## RAB3C Ras-related protein Rab-3, Sus scrofa

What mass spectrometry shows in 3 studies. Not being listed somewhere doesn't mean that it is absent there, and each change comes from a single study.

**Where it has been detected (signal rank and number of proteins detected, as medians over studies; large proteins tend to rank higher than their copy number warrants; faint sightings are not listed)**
• cerebral cortex — rank 430 of 4600 (1 study)
• caudate nucleus — rank 570 of 5100 (1 study)
• pituitary gland — rank 770 of 6400 (1 study)
• pancreas — rank 2000 of 6900 (1 study)